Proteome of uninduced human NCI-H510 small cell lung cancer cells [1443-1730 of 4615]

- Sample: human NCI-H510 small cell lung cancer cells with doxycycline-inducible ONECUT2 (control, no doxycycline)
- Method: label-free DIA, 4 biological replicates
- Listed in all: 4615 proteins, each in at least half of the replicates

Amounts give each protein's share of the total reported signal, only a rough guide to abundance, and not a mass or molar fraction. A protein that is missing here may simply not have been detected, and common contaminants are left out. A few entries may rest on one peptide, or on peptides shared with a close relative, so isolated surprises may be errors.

- Coronin-2A (CORO2A); 69 ppm
- Outer mitochondrial transmembrane helix translocase (ATAD1); 69 ppm
- COP9 signalosome complex subunit 6 (COPS6); 69 ppm
- Protein KRI1 homolog (KRI1); 69 ppm
- Quinone oxidoreductase PIG3 (TP53I3); 69 ppm
- Dynein light chain 1, cytoplasmic (DYNLL1); 69 ppm
- Acyl-coenzyme A thioesterase 8 (ACOT8); 69 ppm
- Non-POU domain-containing octamer-binding protein (NONO); 69 ppm
- Sigma intracellular receptor 2 (TMEM97); 69 ppm
- Leucine-rich repeat and WD repeat-containing protein 1 (LRWD1); 68 ppm
- Erlin-1 (ERLIN1); 68 ppm
- GDP-mannose 4,6 dehydratase (GMDS); 68 ppm
- Very-long-chain enoyl-CoA reductase (TECR); 68 ppm
- Early endosome antigen 1 (EEA1); 68 ppm
- REST corepressor 2 (RCOR2); 68 ppm
- Large ribosomal subunit protein uL1m (MRPL1); 68 ppm
- Phosphatidylinositol transfer protein beta isoform (PITPNB); 68 ppm
- Beta-mannosidase (MANBA); 68 ppm
- Translocon-associated protein subunit gamma (SSR3); 68 ppm
- Serine palmitoyltransferase 2 (SPTLC2); 68 ppm
- Zinc finger protein-like 1 (ZFPL1); 67 ppm
- Dihydrolipoyllysine-residue succinyltransferase component of 2-oxoglutarate dehydrogenase complex, mitochondrial (DLST); 67 ppm
- DDB1- and CUL4-associated factor 13 (DCAF13); 67 ppm
- Ras-related protein Rab-25 (RAB25); 67 ppm
- DNA fragmentation factor subunit alpha (DFFA); 67 ppm
- Transcriptional repressor p66-alpha (GATAD2A); 67 ppm
- Ubiquitin domain-containing protein UBFD1 (UBFD1); 67 ppm
- Twinfilin-2 (TWF2); 67 ppm
- Peptidyl-prolyl cis-trans isomerase FKBP5 (FKBP5); 67 ppm
- DNA-directed RNA polymerases I, II, and III subunit RPABC5 (POLR2L); 67 ppm
- Isocitrate dehydrogenase [NADP], mitochondrial (IDH2); 67 ppm
- Vitamin K epoxide reductase complex subunit 1 (VKORC1); 67 ppm
- UBX domain-containing protein 4 (UBXN4); 66 ppm
- Thiopurine S-methyltransferase (TPMT); 66 ppm
- Protein MAK16 homolog (MAK16); 66 ppm
- Caspase-3 (CASP3); 66 ppm
- Bifunctional arginine demethylase and lysyl-hydroxylase JMJD6 (JMJD6); 66 ppm
- Mitochondrial import inner membrane translocase subunit Tim10 (TIMM10); 66 ppm
- Thymidine kinase, cytosolic (TK1); 66 ppm
- Glycine--tRNA ligase (GARS1); 66 ppm
- Midasin (MDN1); 66 ppm
- Golgi resident protein GCP60 (ACBD3); 66 ppm
- Ubiquitin-conjugating enzyme E2 T (UBE2T); 66 ppm
- Chronophin (PDXP); 66 ppm
- Very-long-chain 3-oxoacyl-CoA reductase (HSD17B12); 65 ppm
- Phosphoribosyl pyrophosphate synthase-associated protein 1 (PRPSAP1); 65 ppm
- Glycogen synthase kinase-3 alpha (GSK3A); 65 ppm
- LRP chaperone MESD (MESD); 65 ppm
- Inverted formin-2 (INF2); 65 ppm
- Alpha-ketoglutarate dehydrogenase component 4 (KGD4); 65 ppm
- Integrator complex subunit 2 (INTS2); 65 ppm
- Eukaryotic translation initiation factor 4E-binding protein 1 (EIF4EBP1); 65 ppm
- A-kinase anchor protein 8 (AKAP8); 65 ppm
- Protein SSX2 (SSX2); 65 ppm
- tRNA pseudouridine synthase-like 1 (PUSL1); 65 ppm
- Serine/threonine-protein kinase VRK1 (VRK1); 65 ppm
- RNA polymerase-associated protein RTF1 homolog (RTF1); 65 ppm
- U6 snRNA-associated Sm-like protein LSm2 (LSM2); 65 ppm
- Protein phosphatase 1 regulatory subunit 14B (PPP1R14B); 65 ppm
- Syntaxin-binding protein 2 (STXBP2); 64 ppm
- T-complex protein 1 subunit zeta (CCT6A); 64 ppm
- Small ribosomal subunit protein mS22 (MRPS22); 64 ppm
- CDGSH iron-sulfur domain-containing protein 2 (CISD2); 64 ppm
- Mitogen-activated protein kinase 1 (MAPK1); 64 ppm
- V-type proton ATPase subunit C 1 (ATP6V1C1); 64 ppm
- Formin-binding protein 1-like (FNBP1L); 64 ppm
- Cytochrome b-c1 complex subunit Rieske, mitochondrial (UQCRFS1); 64 ppm
- Carboxypeptidase D (CPD); 64 ppm
- Stromal cell-derived factor 2 (SDF2); 64 ppm
- Cytosolic 5'-nucleotidase 3A (NT5C3A); 64 ppm
- Translation initiation factor eIF2B subunit beta (EIF2B2); 64 ppm
- Nucleolar RNA helicase 2 (DDX21); 63 ppm
- Death domain-associated protein 6 (DAXX); 63 ppm
- Phosphopentomutase (PGM2); 63 ppm
- Spermine synthase (SMS); 63 ppm
- Isoaspartyl peptidase/L-asparaginase (ASRGL1); 63 ppm
- Small ribosomal subunit protein mS34 (MRPS34); 63 ppm
- (E3-independent) E2 ubiquitin-conjugating enzyme (UBE2O); 63 ppm
- Fibronectin type III and SPRY domain-containing protein 1 (FSD1); 63 ppm
- Calmodulin regulator protein PCP4 (PCP4); 63 ppm
- Dynamin-1-like protein (DNM1L); 63 ppm
- AP-1 complex subunit gamma-1 (AP1G1); 63 ppm
- 14-3-3 protein beta/alpha (YWHAB); 63 ppm
- Inositol 1,4,5-trisphosphate-gated calcium channel ITPR3 (ITPR3); 63 ppm
- DNA methyltransferase 1-associated protein 1 (DMAP1); 63 ppm
- Vascular cell adhesion protein 1 (VCAM1); 62 ppm
- Cleavage stimulation factor subunit 3 (CSTF3); 62 ppm
- PRA1 family protein 2 (PRAF2); 62 ppm
- Methyl-CpG-binding domain protein 3 (MBD3); 62 ppm
- COX assembly mitochondrial protein homolog (CMC1); 62 ppm
- Insulin-degrading enzyme (IDE); 62 ppm
- Guanine nucleotide-binding protein G(q) subunit alpha (GNAQ); 62 ppm
- Nucleoporin Nup43 (NUP43); 62 ppm
- Ferrochelatase, mitochondrial (FECH); 62 ppm
- Tetratricopeptide repeat protein 4 (TTC4); 62 ppm
- DNA-directed RNA polymerases I and III subunit RPAC2 (POLR1D); 62 ppm
- Carbamoyl-phosphate synthase [ammonia], mitochondrial (CPS1); 62 ppm
- Actin, alpha skeletal muscle (ACTA1); 61 ppm
- Nicotinamide/nicotinic acid mononucleotide adenylyltransferase 1 (NMNAT1); 61 ppm
- U3 small nucleolar RNA-associated protein 15 homolog (UTP15); 61 ppm
- UV excision repair protein RAD23 homolog B (RAD23B); 61 ppm
- Ubiquitin carboxyl-terminal hydrolase 9X (USP9X); 61 ppm
- Selenoprotein F (SELENOF); 61 ppm
- Guanine nucleotide-binding protein subunit alpha-11 (GNA11); 61 ppm
- Intermembrane lipid transfer protein VPS13A (VPS13A); 61 ppm
- Anamorsin (CIAPIN1); 61 ppm
- Putative protein-lysine deacylase ABHD14B (ABHD14B); 61 ppm
- General transcription factor 3C polypeptide 2 (GTF3C2); 61 ppm
- BAR/IMD domain-containing adapter protein 2-like 1 (BAIAP2L1); 61 ppm
- Tuftelin-interacting protein 11 (TFIP11); 61 ppm
- Ras-related C3 botulinum toxin substrate 1 (RAC1); 61 ppm
- NAD-dependent malic enzyme, mitochondrial (ME2); 60 ppm
- Protein O-glucosyltransferase 1 (POGLUT1); 60 ppm
- Coiled-coil domain-containing protein 71L (CCDC71L); 60 ppm
- Probable E3 ubiquitin-protein ligase IRF2BPL (IRF2BPL); 60 ppm
- Putative RNA-binding protein Luc7-like 2 (LUC7L2); 60 ppm
- Cytochrome b-c1 complex subunit 8 (UQCRQ); 60 ppm
- Cyclin-dependent kinase 9 (CDK9); 60 ppm
- Centromere protein V (CENPV); 60 ppm
- Structural maintenance of chromosomes protein 2 (SMC2); 60 ppm
- FMR1-interacting protein NUFIP2 (NUFIP2); 60 ppm
- Anaphase-promoting complex subunit 7 (ANAPC7); 60 ppm
- Toll-interacting protein (TOLLIP); 60 ppm
- Cleavage stimulation factor subunit 2 tau variant (CSTF2T); 60 ppm
- Small ribosomal subunit protein uS14 (RPS29); 60 ppm
- REST corepressor 1 (RCOR1); 60 ppm
- NmrA-like family domain-containing protein 1 (NMRAL1); 60 ppm
- Charged multivesicular body protein 2a (CHMP2A); 59 ppm
- Dual specificity protein phosphatase 23 (DUSP23); 59 ppm
- Neuroguidin (NGDN); 59 ppm
- ATP-citrate synthase (ACLY); 59 ppm
- Hippocalcin-like protein 4 (HPCAL4); 59 ppm
- NBAS subunit of NRZ tethering complex (NBAS); 59 ppm
- Geranylgeranyl transferase type-2 subunit alpha (RABGGTA); 59 ppm
- L-aminoadipate-semialdehyde dehydrogenase-phosphopantetheinyl transferase (AASDHPPT); 59 ppm
- Ribosomal oxygenase 1 (RIOX1); 59 ppm
- 1,4-alpha-glucan-branching enzyme (GBE1); 59 ppm
- SUN domain-containing protein 2 (SUN2); 59 ppm
- 5-hydroxymethyl-dUMP N-hydrolase (DNPH1); 59 ppm
- CXXC motif containing zinc binding protein (CZIB); 59 ppm
- NHL repeat-containing protein 2 (NHLRC2); 58 ppm
- Probable ATP-dependent RNA helicase DDX17 (DDX17); 58 ppm
- Serine/threonine-protein phosphatase PP1-alpha catalytic subunit (PPP1CA); 58 ppm
- Dolichyl-diphosphooligosaccharide--protein glycosyltransferase subunit MAGT1 (MAGT1); 58 ppm
- Sec1 family domain-containing protein 1 (SCFD1); 58 ppm
- Prostaglandin reductase 3 (PTGR3); 58 ppm
- Putative phospholipase B-like 2 (PLBD2); 58 ppm
- Calpain-2 catalytic subunit (CAPN2); 58 ppm
- Serine/threonine-protein kinase OSR1 (OXSR1); 58 ppm
- ATP-dependent RNA helicase DDX54 (DDX54); 58 ppm
- Alanine aminotransferase 2 (GPT2); 58 ppm
- Probable ATP-dependent RNA helicase DDX5 (DDX5); 58 ppm
- Dimethyladenosine transferase (DIMT1); 58 ppm
- Obscurin-like protein 1 (OBSL1); 58 ppm
- Tripeptidyl-peptidase 1 (TPP1); 58 ppm
- Microsomal glutathione S-transferase 1 (MGST1); 58 ppm
- Acyl-protein thioesterase 1 (LYPLA1); 58 ppm
- Ribonuclease P protein subunit p30 (RPP30); 58 ppm
- U1 small nuclear ribonucleoprotein C (SNRPC); 58 ppm
- DnaJ homolog subfamily C member 10 (DNAJC10); 58 ppm
- Aspartate aminotransferase, cytoplasmic (GOT1); 58 ppm
- Inner nuclear membrane protein Man1 (LEMD3); 57 ppm
- ATPase family AAA domain-containing protein 2 (ATAD2); 57 ppm
- Torsin-1A (TOR1A); 57 ppm
- FUN14 domain-containing protein 2 (FUNDC2); 57 ppm
- Splicing factor U2AF 35 kDa subunit (U2AF1); 57 ppm
- WD repeat-containing protein 70 (WDR70); 57 ppm
- Protein FRG1 (FRG1); 57 ppm
- Survival of motor neuron-related-splicing factor 30 (SMNDC1); 57 ppm
- Cation-dependent mannose-6-phosphate receptor (M6PR); 57 ppm
- 4-aminobutyrate aminotransferase, mitochondrial (ABAT); 57 ppm
- Notchless protein homolog 1 (NLE1); 57 ppm
- Pericentriolar material 1 protein (PCM1); 57 ppm
- Serine/threonine-protein phosphatase 4 catalytic subunit (PPP4C); 57 ppm
- Calpain-7 (CAPN7); 57 ppm
- NADH dehydrogenase [ubiquinone] 1 alpha subcomplex subunit 5 (NDUFA5); 57 ppm
- BAG family molecular chaperone regulator 2 (BAG2); 57 ppm
- Endoplasmic reticulum transmembrane helix translocase (ATP13A1); 57 ppm
- N-terminal kinase-like protein (SCYL1); 56 ppm
- Ribonuclease H2 subunit A (RNASEH2A); 56 ppm
- Importin subunit alpha-5 (KPNA1); 56 ppm
- Tricarboxylate transport protein, mitochondrial (SLC25A1); 56 ppm
- Zinc finger protein ubi-d4 (DPF2); 56 ppm
- Protein lin-7 homolog C (LIN7C); 56 ppm
- Serine/threonine-protein kinase PRP4 homolog (PRP4K); 56 ppm
- Disco-interacting protein 2 homolog B (DIP2B); 56 ppm
- Small ribosomal subunit protein mS39 (PTCD3); 56 ppm
- Large ribosomal subunit protein mL65 (MRPS30); 56 ppm
- Atlastin-3 (ATL3); 56 ppm
- Condensin complex subunit 2 (NCAPH); 56 ppm
- Erlin-2 (ERLIN2); 56 ppm
- EARP and GARP complex-interacting protein 1 (EIPR1); 55 ppm
- Diphosphoinositol polyphosphate phosphohydrolase 1 (NUDT3); 55 ppm
- Aminoacyl tRNA synthase complex-interacting multifunctional protein 2 (AIMP2); 55 ppm
- Proteolipid protein 2 (PLP2); 55 ppm
- AP-2 complex subunit sigma (AP2S1); 55 ppm
- Calcium-transporting ATPase type 2C member 1 (ATP2C1); 55 ppm
- UDP-glucose 4-epimerase (GALE); 55 ppm
- Zinc finger CCCH domain-containing protein 15 (ZC3H15); 55 ppm
- Large ribosomal subunit protein mL66 (MRPS18A); 55 ppm
- Kanadaptin (SLC4A1AP); 55 ppm
- Sulfhydryl oxidase 2 (QSOX2); 55 ppm
- KIF-binding protein (KIFBP); 54 ppm
- Uroporphyrinogen decarboxylase (UROD); 54 ppm
- La-related protein 7 (LARP7); 54 ppm
- Microfibrillar-associated protein 1 (MFAP1); 54 ppm
- Microsomal glutathione S-transferase 2 (MGST2); 54 ppm
- Aspartyl aminopeptidase (DNPEP); 54 ppm
- Pyruvate kinase PKM (PKM); 54 ppm
- Exocyst complex component 1 (EXOC1); 54 ppm
- Alpha-ketoglutarate-dependent dioxygenase FTO (FTO); 54 ppm
- Zinc finger protein 24 (ZNF24); 54 ppm
- WD repeat-containing protein 75 (WDR75); 53 ppm
- Importin subunit alpha-4 (KPNA3); 53 ppm
- Glia maturation factor beta (GMFB); 53 ppm
- Lysine-specific demethylase PHF2 (PHF2); 53 ppm
- Protein sel-1 homolog 1 (SEL1L); 53 ppm
- Methylosome protein WDR77 (WDR77); 53 ppm
- Bifunctional 3'-phosphoadenosine 5'-phosphosulfate synthase 1 (PAPSS1); 53 ppm
- CDGSH iron-sulfur domain-containing protein 1 (CISD1); 53 ppm
- HEAT repeat-containing protein 6 (HEATR6); 53 ppm
- Telomeric repeat-binding factor 2-interacting protein 1 (TERF2IP); 53 ppm
- Vascular endothelial zinc finger 1 (VEZF1); 53 ppm
- ATP-dependent RNA helicase DDX51 (DDX51); 53 ppm
- FSD1-like protein (FSD1L); 53 ppm
- Golgi membrane protein 1 (GOLM1); 53 ppm
- Ribonuclease H2 subunit C (RNASEH2C); 52 ppm
- Sorting nexin-27 (SNX27); 52 ppm
- Serine/threonine-protein kinase WNK1 (WNK1); 52 ppm
- Ubiquitin-conjugating enzyme E2 S (UBE2S); 52 ppm
- Delta-like protein 3 (DLL3); 52 ppm
- Chromogranin-A (CHGA); 52 ppm
- Tyrosine-protein phosphatase non-receptor type 23 (PTPN23); 52 ppm
- Histone deacetylase complex subunit SAP18 (SAP18); 52 ppm
- Lethal(2) giant larvae protein homolog 1 (LLGL1); 52 ppm
- Pre-mRNA-splicing factor CWC22 homolog (CWC22); 52 ppm
- Inactive hydroxysteroid dehydrogenase-like protein 1 (HSDL1); 52 ppm
- Disintegrin and metalloproteinase domain-containing protein 10 (ADAM10); 52 ppm
- RNA 3'-terminal phosphate cyclase (RTCA); 52 ppm
- Cytosolic iron-sulfur assembly component 2B (CIAO2B); 52 ppm
- Large ribosomal subunit protein uL3m (MRPL3); 52 ppm
- Peptidyl-prolyl cis-trans isomerase G (PPIG); 52 ppm
- Glycogen synthase kinase-3 beta (GSK3B); 51 ppm
- Bromodomain-containing protein 1 (BRD1); 51 ppm
- DNA-directed RNA polymerase II subunit RPB9 (POLR2I); 51 ppm
- NADH dehydrogenase [ubiquinone] 1 alpha subcomplex subunit 7 (NDUFA7); 51 ppm
- Dimethyladenosine transferase 1, mitochondrial (TFB1M); 51 ppm
- Proteasome activator complex subunit 4 (PSME4); 51 ppm
- RNA-binding protein 27 (RBM27); 51 ppm
- Iron-sulfur cluster assembly factor IBA57, mitochondrial (IBA57); 51 ppm
- DNA-directed RNA polymerase III subunit RPC5 (POLR3E); 51 ppm
- Mini-chromosome maintenance complex-binding protein (MCMBP); 51 ppm
- Deubiquitinase OTUD6B (OTUD6B); 51 ppm
- Casein kinase II subunit alpha' (CSNK2A2); 51 ppm
- DNA polymerase epsilon subunit 3 (POLE3); 51 ppm
- Opioid growth factor receptor (OGFR); 51 ppm
- ADP-ribosylation factor 5 (ARF5); 51 ppm
- Ragulator complex protein LAMTOR4 (LAMTOR4); 51 ppm
- General transcription factor IIF subunit 2 (GTF2F2); 51 ppm
- MICOS complex subunit MIC25 (CHCHD6); 51 ppm
- General transcription factor IIF subunit 1 (GTF2F1); 50 ppm
- Telomere length regulation protein TEL2 homolog (TELO2); 50 ppm
- Protein S100-A6 (S100A6); 50 ppm
- Ras-related protein Rab-41 (RAB41); 50 ppm
- Alpha-2-macroglobulin receptor-associated protein (LRPAP1); 50 ppm
- Synaptotagmin-1 (SYT1); 50 ppm
- Actin-related protein 2/3 complex subunit 1A (ARPC1A); 50 ppm
- Serine/threonine-protein phosphatase 1 regulatory subunit 10 (PPP1R10); 50 ppm
- Protein PBDC1 (PBDC1); 50 ppm
- Large ribosomal subunit protein bL28m (MRPL28); 50 ppm
- Charged multivesicular body protein 1a (CHMP1A); 50 ppm
- Cytosolic Fe-S cluster assembly factor NUBP2 (NUBP2); 50 ppm
- AP-3 complex subunit mu-1 (AP3M1); 49 ppm
- Small ribosomal subunit protein mS40 (MRPS18B); 49 ppm
- Serine hydrolase BPHL (BPHL); 49 ppm
- Large ribosomal subunit protein mL41 (MRPL41); 49 ppm
- tRNA N6-adenosine threonylcarbamoyltransferase (OSGEP); 49 ppm
- Endoplasmic reticulum-Golgi intermediate compartment protein 1 (ERGIC1); 49 ppm
- Large ribosomal subunit protein uL14m (MRPL14); 49 ppm
- Pseudouridylate synthase 7 homolog (PUS7); 49 ppm
- Acylglycerol kinase, mitochondrial (AGK); 49 ppm
- Elongation factor G, mitochondrial (GFM1); 49 ppm
- Syntaxin-binding protein 3 (STXBP3); 49 ppm
- Exosome complex component RRP43 (EXOSC8); 49 ppm
- Inositol monophosphatase 2 (IMPA2); 49 ppm
- tRNA (adenine(58)-N(1))-methyltransferase catalytic subunit TRMT61A (TRMT61A); 49 ppm
- Serine dehydratase-like (SDSL); 48 ppm
- GTP:AMP phosphotransferase AK3, mitochondrial (AK3); 48 ppm